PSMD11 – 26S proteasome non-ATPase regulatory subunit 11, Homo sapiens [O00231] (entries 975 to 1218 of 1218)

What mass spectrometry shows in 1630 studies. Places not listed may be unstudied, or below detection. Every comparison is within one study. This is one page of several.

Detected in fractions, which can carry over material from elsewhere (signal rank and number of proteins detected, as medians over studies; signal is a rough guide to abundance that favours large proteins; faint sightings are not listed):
- MHCCLM3 cells, extracellular vesicles	#300 of 1500 (1 study)
- foreskin fibroblasts, cytoplasm	#610 of 5900 (1 study)
- Huh7 cells, cytoplasm	#600 of 5700 (1 study)
- MDA-MB-231 cells, culture medium	#420 of 2800 (2 studies, 380 to 460)
- AGS cells, extracellular vesicles (Homo sapiens with Helicobacter pylori)	#320 of 1600 (1 study)
- AC16 cells, extracellular vesicles	#360 of 2000 (1 study)
- HEK293T cells, gel filtration complex fractions	#320 of 1500 (1 study)
- myotubes, culture medium	#400 of 2500 (1 study)
- fetal cortex cerebroids, insoluble extracellular matrix fraction	#410 of 2500 (1 study)
- virions (Human betaherpesvirus 5 with Homo sapiens)	#400 of 2300 (2 studies, 340 to 450)
- H522 cells, culture medium	#300 of 1300 (1 study)
- substantia nigra pars compacta, neuromelanin granules	#290 of 1200 (1 study)
- HEK293T cells, REEP5-positive ER membrane vesicles	#510 of 3700 (1 study)
- SW1573 cells, culture medium	#260 of 970 (1 study)
- SiHa cells, cytoplasm	#390 of 2200 (1 study)
- Jurkat cells, extracellular vesicles	#470 of 3100 (2 studies, 300 to 640)
- H1703 cells, culture medium	#280 of 1100 (1 study)
- colorectal cancer cell lines, culture medium	#550 of 4100 (1 study)
- HCC4018 cells, culture medium	#330 of 1500 (1 study)
- MDA-MB-231 cells, membranes	#570 of 4300 (1 study)
- lung cancer cell lines, culture medium	#570 of 4100 (1 study)
- HBEC34-KT cells, culture medium	#640 of 5000 (1 study)
- HCT116 cells, culture medium	#440 of 2400 (2 studies, 390 to 500)
- MOLM-14 cells, extracellular vesicles	#480 of 2800 (1 study)
- Caco-2 cells, culture medium	#410 of 2100 (2 studies, 380 to 440)
- SH-SY5Y cells, extracellular neuromelanin-like granules	#400 of 1900 (1 study)
- bronchial epithelial cells, mucus	#580 of 4000 (1 study)
- iPSC-derived astrocytes, extracellular vesicles (Homo sapiens with JC polyomavirus)	#550 of 3600 (1 study)
- COLO 205 cells, culture medium	#440 of 2200 (1 study)
- liver, microsomes	#580 of 3800 (1 study)
- LoVo cells, culture medium	#430 of 2100 (1 study)
- metastatic melanoma tissue, extracellular vesicles	#720 of 6000 (1 study)
- AGS cells, extracellular vesicles	#350 of 1400 (1 study)
- pancreatic ductal adenocarcinoma cells, secretome	#520 of 3100 (1 study)
- THP-1 cells, culture medium	#420 of 2000 (1 study)
- SHEP21N cells, membranes	#550 of 3200 (1 study)
- HEK293F cells, nucleus	#700 of 5100 (1 study)
- NGP cells, plasma membrane	#730 of 5500 (1 study)
- AMO-1 cells, cell surface	#500 of 2600 (3 studies, 360 to 580)
- Huh7 cells, culture medium	#370 of 1400 (1 study)
- umbilical vein endothelial cells, mitochondria	#530 of 2900 (1 study)
- H1975 cells, culture medium	#340 of 1200 (1 study)
- cancer-associated fibroblasts, culture medium	#640 of 4100 (1 study)
- pancreatic stellate cells, culture medium	#470 of 2100 (1 study)
- naive pluripotent stem cells, chromatin	#760 of 5600 (1 study)
- stomach, ultrafiltrate below 10 kDa	#420 of 1700 (1 study)
- NCI-H2081 cells, culture medium	#390 of 1400 (1 study)
- MCF-7 cells, extracellular vesicles	#480 of 2100 (3 studies, 260 to 510)
- angular gyrus, sarkosyl-insoluble fraction	#900 of 7500 (1 study)
- iPSC-derived astrocytes, extracellular vesicles	#630 of 3600 (1 study)
- angular gyrus, Sarkosyl-soluble fraction	#660 of 4000 (1 study)
- T128 cells, cell surface	#550 of 2800 (1 study)
- HEK293 cells, polysome fractions 9-10	#570 of 2900 (1 study)
- SW480 cells, culture medium	#650 of 3700 (2 studies, 360 to 940)
- nasal epithelial cells, mucus	#690 of 4000 (1 study)
- brain microvascular endothelial cells, culture medium	#450 of 1700 (1 study)
- Caco-2 cells, extracellular vesicles	#450 of 1700 (1 study)
- HEK293T cells, culture medium	#440 of 1600 (1 study)
- mesenchymal stromal cells, extracellular vesicles	#520 of 2200 (1 study)
- HT-29 cells, culture medium	#520 of 2200 (1 study)
- L363 cells, cell surface	#610 of 3000 (1 study)
- RL95-2 cells, extracellular vesicles	#430 of 1400 (1 study)
- pancreatic cancer cell lines, nucleus	#600 of 2800 (1 study)
- apoptotic bodies, extracellular vesicles	#540 of 2200 (1 study)
- K562 cells, lysosomes	#700 of 3700 (1 study)
- P493-6 cells, membranes	#600 of 2700 (1 study)
- HEK293 cells, culture medium	#580 of 2500 (1 study)
- retina, RIPA buffer extract	#820 of 4600 (1 study)
- SUIT-2 cells, culture medium	#530 of 1900 (1 study)
- cerebral cortex, microvessels	#950 of 6100 (1 study)
- MDA-MB-231 cells, extracellular vesicles	#540 of 2000 (2 studies, 520 to 570)
- ASC52telo cells, extracellular vesicles	#750 of 3700 (1 study)
- U2OS cells, mitochondria-enriched membranes	#760 of 3900 (1 study)
- RKO cells, culture medium	#580 of 2200 (1 study)
- MIA PaCa-2 cells, culture medium	#630 of 2600 (2 studies, 510 to 750)
- fibroblasts, organelles	#1000 of 6700 (1 study)
- HEK293T cells, lysosomes	#640 of 2600 (1 study)
- aorta, heparin cation exchange peak	#550 of 1900 (1 study)
- fibroblasts, organelles (Homo sapiens with Murine respirovirus)	#1000 of 6700 (1 study)
- HNSCC cell lines, culture medium	#700 of 3000 (1 study)
- 16HBE14o- cells, microvesicles	#790 of 3800 (1 study)
- glioblastoma cells, culture medium	#620 of 2300 (2 studies, 550 to 690)
- brain white matter, myelin	#880 of 4600 (1 study)
- fibroblasts, mitochondria-enriched membranes	#780 of 3100 (1 study)
- A549 cells, late endosomes (Homo sapiens with Influenza A virus)	#1200 of 7200 (1 study)
- NCCIT cells, membranes	#840 of 3400 (1 study)
- SH-SY5Y cells, mitochondria	#790 of 3000 (1 study)
- cerebral cortex, synaptoneurosomes	#1100 of 5400 (1 study)
- HCT116 cells, membranes	#820 of 3100 (2 studies, 680 to 950)
- rhabdomyosarcoma cells, membranes	#990 of 4500 (1 study)
- A549 cells, early endosomes (Homo sapiens with Influenza A virus)	#1300 of 7400 (1 study)
- pancreatic cancer cell lines, cell surface	#900 of 3600 (1 study)
- HEK293 cells, nucleoplasm	#890 of 3400 (1 study)
- PANC-1 cells, culture medium	#820 of 2800 (1 study)
- neuroblastoma xenograft, plasma membrane	#1000 of 4300 (1 study)
- NB-EBC1 cells, plasma membrane	#1100 of 5000 (1 study)
- RPE1 cells, chromatin	#1100 of 4600 (1 study)
- retinal pigment epithelium, mitochondria-enriched fraction	#1100 of 4100 (1 study)
- SH-SY5Y cells, plasma membrane	#1200 of 4600 (1 study)
- 16HBE14o- cells, microvesicles (Homo sapiens with Mycobacteroides abscessus)	#1200 of 4500 (1 study)
- HEK293 cells, mitochondria	#1300 of 4200 (1 study)
- glioblastoma cells, mitochondria-associated membranes	#2000 of 7500 (1 study)

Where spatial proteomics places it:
- proteasome	U2OS cells, Flp-In 293 cells, HEK293 cells, iPSC-CMs, CFBE41o- cells, A549 cells

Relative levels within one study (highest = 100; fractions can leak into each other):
- HBMEC/ciB cells plasma membrane 100, HBMEC/ciB cells crude membranes 98, hCMEC/D3 cells crude membranes 50, hCMEC/D3 cells plasma membrane 44
- fractions of trophectoderm stem cells: whole 100, extracellular vesicles 39, nanovesicles 15
- Panc 10.05 cells 100, HPAC cells 98, MIA PaCa-2 cells 85, PANC-1 cells 70, down to AsPC-1 cells 57
- GIN31 cells 100, GIN8 cells 64, GIN28 cells 44, astrocytes 44
- PANC-1 and stellate cell co-culture 100, PANC-1 cells 77, pancreatic stellate cells 2
- SK-OV-3 cells 100, JHOC-5 cells 96, A2780 cells 87, ES-2 cells 83, down to KURAMOCHI cells 47
- reticulocytes 100, bone marrow reticulocytes 74, red blood cells 47
- fractions of neural stem cells: cytosol 100, whole 88, nucleus 29
- fractions of MDA-MB-231 cells: small extracellular vesicles 100, blebbisomes 56, motile vesicles 38, large extracellular vesicles 30

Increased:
- human 22Rv1 prostate cancer cells | PeS-9 (4 µM, 48 h) vs DMSO vehicle | 2.1× (n=3)
- primary B cells isolated from human peripheral blood and cultured | EBV infection (4 days) vs uninfected | 1.3× (n=3)
- primary B cells isolated from human peripheral blood and cultured | EBV infection (7 days) vs uninfected | 1.3× (n=3)
- primary B cells isolated from human peripheral blood and cultured | EBV infection (14 days) vs uninfected | 1.4× (n=3)
- primary B cells isolated from human peripheral blood and cultured | EBV infection (28 days) vs uninfected | 1.4× (n=3)
- cultured human bone marrow mesenchymal stem cells | ischemia vs 20% oxygen | 1.6× (n=3)
- human Calu-3 cells | SARS-CoV-2 infection (24 h) vs mock | 1.4× (n=3)
- primary chronic lymphocytic leukemia B cells from peripheral blood of patients, cultured ex vivo | 96 h after BCR stimulation vs before stimulation | 1.5× (n=6)
- extracellular vesicles isolated from the interstitium of human colon tissue | colon tumour vs non-tumour mucosa | 1.7× (n=10)
- crude chromatin fraction of human HEK293 cells | heat shock vs control | 4.6× (n=3)
- crude chromatin fraction of human HEK293 cells | heat shock followed by recovery vs control | 3.7× (n=3)
- urea-soluble insoluble fraction of human HEK293 cells transfected with huntingtin exon 1 constructs | Httex1 72Q-GFP vs GFP alone | 2.7× (n=3)
- mitochondria isolated from human HEK293 cells | GTPBP8 knockout vs wild type | 1.7× (n=3)
- human HEK293T cells | MG132 vs DMSO in complete medium | 1.6× (n=4)
- human HEK293T cells | MG132 vs DMSO in cysteine-free medium | 2.2× (n=4)
- day-12 induced neurons derived from human H9 embryonic stem cells | ATG12 knockout vs wild type | 1.5× (n=3)
- human Jurkat T cells | C646 (20 µM) vs DMSO | 2.2× (n=3)
- fresh-frozen tumour tissue from patients with liver or bile duct cancers | hepatocellular carcinoma vs intrahepatic cholangiocarcinoma on normal liver | 1.6× (n=6)
- skin biopsies of human volunteers and psoriasis patients | psoriatic lesional skin vs healthy skin | 2.1× (n=5)
- skin biopsies of human volunteers and psoriasis patients | lesional vs normally looking skin of psoriasis patients | 1.8× (n=5)
- full-thickness skin biopsies from leg wounds of healthy older adults | 2 days after wounding vs 1 day after wounding | 1.3× (n=14)
- full-thickness skin biopsies from leg wounds of healthy older adults | 7 days after wounding vs 1 day after wounding | 1.3× (n=14)
- human SKOV3 ovarian cancer cells | PIK3R2 siRNA vs nonspecific siRNA | 1.6× (n=3)
- chromatin fraction of human U2OS ARH3 knockout cells | olaparib vs DMSO, both ARH3 knockout with 90 min H2O2 | 1.5× (n=4)

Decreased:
- H9 human embryonic stem cells differentiating into induced neurons by NGN2 induction | day 6 vs day 0 of neuronal differentiation | 1.4× (n=2)
- H9 human embryonic stem cells differentiating into induced neurons by NGN2 induction | day 12 vs day 0 of neuronal differentiation | 1.3× (n=2)
- human iPSC-derived NGN2-induced glial-free excitatory neurons (igNeurons) differentiated from iPSCs | day 40 neurons vs undifferentiated iPSCs | 1.7× (n=3)
- human Ff-I01 iPSCs differentiated into hepatocyte-like cells in 2D culture | day 7 of differentiation vs day 0 iPSCs | 1.4× (n=3)
- human Ff-I01 iPSCs differentiated into hepatocyte-like cells in 2D culture | day 9 of differentiation vs day 0 iPSCs | 1.5× (n=3)
- human Ff-I01 iPSCs differentiated into hepatocyte-like cells in 2D culture | day 11 of differentiation vs day 0 iPSCs | 1.6× (n=3)
- human Ff-I01 iPSCs differentiated into hepatocyte-like cells in 2D culture | day 13 of differentiation vs day 0 iPSCs | 1.9× (n=3); this study has 2 more such comparisons
- human erythrocytes isolated from peripheral blood vs human circulating reticulocytes isolated from peripheral blood | erythrocytes vs circulating reticulocytes | 2× (n=4)
- formalin-fixed paraffin-embedded soft tissue sarcoma tumours from patients | synovial sarcoma vs undifferentiated pleomorphic sarcoma | 2× (n=8)
- culture supernatant of human THP-1 cells | TNF plus cycloheximide (24 h) vs before treatment | 3.3× (n=4)

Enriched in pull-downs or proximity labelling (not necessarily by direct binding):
- anti-FLAG pull-downs from human 293GP cells | FLAG-RSK3 pull-down vs empty FLAG vector pull-down | quantified only in FLAG-RSK3 (n=3)
- anti-HA pull-downs from human A549 cells expressing HA-tagged viral proteins | HA-SARS-CoV ORF3b pull-down vs control pull-down | 2.8× (n=4)
- streptavidin pull-downs of biotinylated proteins from human cells expressing TurboID constructs | TurboID-KCNK3 pull-down vs YFP or empty-vector control | 2.8× (n=4)
- streptavidin pull-downs of biotinylated proteins from human cells expressing APEX constructs | APEX-KCNK3 pull-down vs YFP or empty-vector control | quantified only in APEX-KCNK3 (n=3)
- Sid-bait resin pull-downs from human cultured cells | Sid bait pull-down vs resin without bait, monensin-treated cells | 3× (n=3)
- streptavidin pull-downs of biotinylated proteins from human cells with doxycycline-inducible TurboID fusions | RAF1 catalytic domain-TurboID vs GFP-TurboID, both in full medium | 2.9× (n=3)
- GFP pull-downs from human cultured epithelial cells | TXNDC15-GFP pull-down vs control IP | 19× (n=2)
- immunoprecipitates from DSP-crosslinked human HCT116 cells | anti-Protrudin immunoprecipitation vs no-antibody control | 5.2× (n=3)
- streptavidin pull-downs of biotinylated nuclear proteins from human HCT116 cells | RBM42-APEX2 pull-down vs parental control without APEX2, untreated | 2.1× (n=3)
- streptavidin pull-downs of biotinylated nuclear proteins from human HCT116 cells | RBM42-APEX2 pull-down vs parental control without APEX2, both etoposide-treated | 2.6× (n=3)
- streptavidin pull-downs from human HCT116 cells | PSMB4-tagged pull-down vs untagged wild-type control, not crosslinked | 190× (n=3)
- streptavidin pull-downs from human HCT116 cells | RPN11-tag pull-down vs untagged wild-type control, both crosslinked | 210× (n=2)
- streptavidin pull-downs from human HCT116 cells | RPN11-biotin pull-down vs untagged wild-type control, not crosslinked | 860× (n=2)
- streptavidin pull-downs from human HCT116 cells | RPN1-biotin pull-down vs untagged wild-type control, not cross-linked | 2400× (n=2)
- streptavidin pull-downs from in situ SDA-photo-crosslinked human HCT116 cells | biotin-tagged PSMB4 pull-down vs untagged wild-type control, both crosslinked | 87× (n=3)
- affinity enrichments from human HEK293 cell extracts | ubiquitin bait vs empty beads | 20× (n=3)
- affinity enrichments from human HEK293 cell extracts | pS65-ubiquitin bait vs empty beads | 4.4× (n=3)
- affinity enrichments from human HEK293 cell extracts | non-hydrolyzable pS65-ubiquitin bait vs empty beads | 6.7× (n=3)
- streptavidin pull-downs of biotinylated proteins from human HEK293 (Flp-In T-REx) cells expressing PSMA4-miniTurbo vs streptavidin pull-downs of biotinylated proteins from human HEK293 (Flp-In T-REx) cells expressing miniTurbo alone | PSMA4-miniTurbo pull-down vs miniTurbo-only control pull-down, both untreated | 6.8× (n=4)
- streptavidin pull-downs of probe-labeled proteins from HEK293 cell lysate | 10 µM P4:30 probe vs DMSO without probe | 2.6× (n=4, technical repeats)
- streptavidin pull-downs of probe-labelled HEK293 cell lysate | alkyne probe ABP816 pull-down vs DMSO | 2.9× (n=3)
- streptavidin pull-downs of probe-labelled HEK293 cell lysate | alkyne probe ABP865 pull-down vs DMSO | 2.6× (n=3)
- anti-HA pull-downs from human HEK293T cells transiently transfected with plasmid | HA-ACKR3 pull-down vs empty plasmid mock pull-down | 9.5× (n=3)
- anti-FLAG Virotrap particle pull-downs from human HEK293T cells | mature ISG15 bait vs eDHFR bait, both with interferon-α for 24 h | 2.6× (n=4)
- anti-FLAG Virotrap particle pull-downs from human HEK293T cells | non-conjugatable ISG15 bait vs eDHFR bait, both with interferon-α for 24 h | 2.8× (n=4)
- anti-FLAG Virotrap particle pull-downs from human HEK293T cells | ISG15 precursor bait vs eDHFR bait, both with interferon-α for 24 h | 2.4× (n=4)
- Strep-Tactin pull-downs from human HEK293T cell lysate | ubiquitin pull-down vs empty beads | 7.9× (n=3)
- Strep-Tactin pull-downs from human HEK293T whole cell extract | Strep-tagged ubiquitin pull-down vs empty beads | 34× (n=3)
- anti-GFP pull-downs from human HEK293T cells transiently expressing GFP-fusion proteins | GFP-TRIB3 pull-down vs GFP alone | 16× (n=3)
- anti-GFP pull-downs from human HEK293T cells transiently expressing GFP-fusion proteins | GFP-TRIB3 N-terminal deletion pull-down vs GFP alone | 18× (n=3)
- anti-GFP pull-downs from human HEK293T cells transiently expressing GFP-fusion proteins | GFP-TRIB3 C-terminal deletion pull-down vs GFP alone | 17× (n=3)
- anti-GFP pull-downs from human HEK293T cells transiently expressing GFP-fusion proteins | GFP-TRIB2 pull-down vs GFP alone | quantified only in TRIB2 (n=3)
- streptavidin pull-downs from human HEK293T (Flp-In T-REx 293) cells with tetracycline-induced expression of the biotin ligase BirA*, grown with biotin | PSMC2-BirA* pull-down vs BirA* alone | 6.7× (n=4)
- Virotrap particle anti-FLAG pull-downs from human HEK293T cells | UBXN6 full-length pull-down vs eDHFR control | 2.1× (n=3)
- Virotrap particle anti-FLAG pull-downs from human HEK293T cells | ZFAND1 full-length pull-down vs eDHFR control | 3.8× (n=3)
- Virotrap particle anti-FLAG pull-downs from human HEK293T cells | ZFAND1 N-terminal proteoform pull-down vs eDHFR control | 3.5× (n=3)
- BioID2 streptavidin pull-downs from human HEK293T cells | BioID2-LRRK2 pull-down vs BioID2 tag alone | quantified only in BioID2-LRRK2 (n=9)
- anti-FLAG pull-downs from human HEK293T cells co-expressing Tri1 residues 1-128-Strep | FLAG-TRAF7 WD40 pull-down vs empty FLAG vector, with Tri1 1-128-Strep co-expressed | 6.2× (n=3)
- anti-HA pull-downs from human HEK293T AIFM1 knockout cells | AIFM1-HA pull-down vs mock | quantified only in AIFM1-HA (n=4)
- anti-GFP pull-downs from human HEK293T cells transfected with GFP constructs | BBS4-GFP pull-down vs GFP alone | quantified only in BBS4 bait (n=4)
- anti-GFP pull-downs from human HEK293T cells transfected with GFP constructs | BBS6-GFP pull-down vs GFP alone | quantified only in BBS6 bait (n=4)
- anti-HA pull-downs from human HepG2-NTCP cells transfected with empty vector or HA-tagged hepatitis B virus core protein | HBc-HA pull-down vs empty vector control pull-down | 69× (n=3)
- lung tumor tissue of non-small cell lung cancer patients | probe-labelled vs no-probe control, in tumor tissue | quantified only in Tumor probe (n=10)
- anti-GFP pull-downs from human hTERT-RPE1 WDR34-knockout cells stably expressing GFP-tagged proteins | GFP-WDR34 full-length pull-down vs GFP alone | 2.1× (n=2)
- GFP-Trap pull-downs from human RPE1 WDR34 knockout cells stably expressing GFP-tagged proteins | GFP-WDR34 wild type pull-down vs GFP alone | 2.1× (n=2)
- affinity enrichments from human SH-SY5Y cell extracts | ubiquitin bait vs empty beads | 20× (n=3)
- affinity enrichments from human SH-SY5Y cell extracts | non-hydrolyzable pS65-ubiquitin bait vs empty beads | 2.5× (n=3)
- anti-HA pull-downs from human SK-N-BE2 neuroblastoma cells expressing HA-tagged proteins | HA-NPHP4 wild-type pull-down vs HA-GFP alone | 2.3× (n=4)

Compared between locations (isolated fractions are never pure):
- Homo sapiens | embryonal carcinoma cells vs foreskin fibroblasts | 1.7× higher (n=3)
- Homo sapiens | primary adipocytes vs stromal vascular fraction | 1.8× higher (n=7)
- extracellular vesicles isolated by density gradient from postmortem brain tissue of individuals with Alzheimer's disease | density fraction 4 (endo-lysosomal-enriched EVs) vs fraction 1 (plasma membrane-enriched EVs) | 1.7× higher (n=8)
- Homo sapiens cardiac progenitor cells extracellular vesicles | P1 subpopulation vs unfractionated bulk sEVs | 1.8× lower (n=4)
- Homo sapiens CD4+ T cells | nucleus vs cytosol, resting cells | 4× lower (n=3)
- Homo sapiens CD4+ T cells | membrane/organelle fraction vs cytosol, resting cells | 2.2× lower (n=3)
- cortical brain tissue of healthy adult humans | isolated cerebral vessels vs bulk cortical tissue | 5.8× higher (n=4)
- Homo sapiens cultured cells | nucleus vs cytoplasm in mock-infected cells | 6.3× lower (n=4)
- conditioned medium of human DiFi colorectal cancer cells | supermeres vs extracellular vesicle pellet, 2D culture | quantified only in EV pellet 2D (n=3)
- conditioned medium of human DiFi colorectal cancer cells | supermeres vs extracellular vesicle pellet, 3D culture | quantified only in EV pellet 3D (n=3)
- Homo sapiens foreskin fibroblasts | nuclear vs cytoplasmic fraction, mock-infected | 2.5× higher (n=3)
- Homo sapiens plasma membrane | HBMEC/ciB vs hCMEC/D3 plasma membrane | 2.3× higher (n=3)
- Homo sapiens HEK293F cells | nuclear fraction vs cytoplasmic fraction | 1.9× lower (n=4)
- Homo sapiens | KURAMOCHI vs NIHOVCAR3 cells | 1.7× lower (n=6)
- Homo sapiens | KURAMOCHI vs CAOV3 cells | 1.5× lower (n=6)
- extracellular vesicles from human MDA-MB-231 breast cancer cells | MoVes vs small EVs | 2.5× lower (n=3)
- human neural stem cells | nucleus vs whole cell input | 2.8× lower (n=4)
- human neural stem cells | nucleus vs cytosol | 3.3× lower (n=4)
- Homo sapiens | PC3 vs 22RV1 cells, both vehicle controls in full medium | 2× higher (n=2)
- human SW480 colorectal cancer cells | small membrane-bound remnants vs cell lysate | 1.6× higher (n=3)
- human SW620 colorectal cancer cells | small extracellular vesicles vs cell lysate | 17× lower (n=3)
- human SW620 colorectal cancer cells | large extracellular vesicles vs cell lysate | 2.8× lower (n=3)
- Homo sapiens trophectoderm stem cells | extruded nanovesicles vs whole cell lysate | 7.6× lower (n=5)
- Homo sapiens trophectoderm stem cells | extracellular vesicles vs whole cell lysate | 2.4× lower (n=6)
- Homo sapiens | whole adipose tissue vs stromal vascular fraction | 1.5× higher (n=7)

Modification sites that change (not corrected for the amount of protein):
- S14 phosphorylation (O00231): human A549 cells | HBSS starvation (1 h) vs fed DMEM | 3.3× higher (n=6)
- S14 phosphorylation (O00231): human A549-ACE2 cells | SARS-CoV-2 infection (24 h) vs mock | 2× higher (n=3)
- S14 phosphorylation (O00231): human BT-474 cells | 10% serum (10 min) vs untreated | 1.6× lower (n=4)
- S14 phosphorylation (O00231): human HaCaT cells | 10% serum (10 min) vs untreated | 1.8× higher (n=4)
- S14 phosphorylation (O00231): human HCT116 cells | Salmonella infection (30 min) vs uninfected | 7.9× higher (n=3)
- S14 phosphorylation (O00231): human HCT116 cells | Salmonella infection (2 h) vs uninfected | 3.1× higher (n=3)
- S14 phosphorylation (O00231): human HCT116 cells | Salmonella infection for 2 h vs 30 min | 2.6× lower (n=3)
- S14 phosphorylation (O00231): human Jurkat T cells | activation for 6 h vs unstimulated | 2× lower (n=3)
- S14 phosphorylation (O00231): human MCF7 breast cancer cells | palbociclib-resistant vs palbociclib-sensitive, both LTED in oestrogen-deprived medium | 3.8× higher (n=3)
- S14 phosphorylation (O00231): human MIA PaCa-2 cells | 10% serum (10 min) vs untreated | 1.6× higher (n=4)
- S14 phosphorylation (O00231): human ML-1 cells | 10% serum (10 min) vs untreated | 2.1× higher (n=4)
- S14 phosphorylation (O00231): human retinal pigment epithelial cells | USP7 inhibitor (2 h) vs untreated | 1.6× higher (n=3)
- S14 phosphorylation (O00231): human retinal pigment epithelial cells | USP7 inhibitor (4 h) vs untreated | 1.7× higher (n=2)
- S14 phosphorylation (O00231): human retinal pigment epithelial cells | okadaic acid vs untreated | 3.8× higher (n=3)
- S14 phosphorylation (O00231): human RPE1 epithelial cells | DYRK1B-SFB overexpression (doxycycline, 36 h) vs DYRK1B control line | 2.2× higher (n=2)
- S14 phosphorylation (O00231): differentiated human SGBS adipocytes at day 12 vs human SGBS preadipocytes | differentiated adipocytes (solvent) vs preadipocytes | quantified only in preadipocytes (n=4)
- S17 phosphorylation (O00231): human DLD-1 cells | 10% serum (10 min) vs untreated | 6.3× higher (n=4)
- S23 phosphorylation (O00231): human BT-474 cells | 10% serum (10 min) vs untreated | 3.3× lower (n=4)
- S23 phosphorylation (O00231): human HepG2 cells | 10% serum (10 min) vs untreated | 2.3× lower (n=4)
- S23 phosphorylation (O00231): human retinal pigment epithelial cells | USP7 inhibitor (2 h) vs untreated | 2.3× higher (n=3)
- S23 phosphorylation (O00231): human retinal pigment epithelial cells | USP7 inhibitor (4 h) vs untreated | 1.8× higher (n=2)
- S23 phosphorylation (O00231): human retinal pigment epithelial cells | okadaic acid vs untreated | 2× higher (n=3)
- S23 phosphorylation (O00231): human RPE1 epithelial cells | DYRK1B-SFB overexpression (doxycycline, 36 h) vs DYRK1B control line | 1.6× higher (n=2)
- Y415 phosphotyrosine (O00231): human TMD8 lymphoma cells expressing BTK | BTK L528W vs wild-type BTK, both DMSO-treated | 1.5× higher (n=2)
- Y415 phosphotyrosine (O00231): human TMD8 lymphoma cells expressing BTK | pirtobrutinib vs DMSO in BTK L528W cells | 1.4× lower (n=3)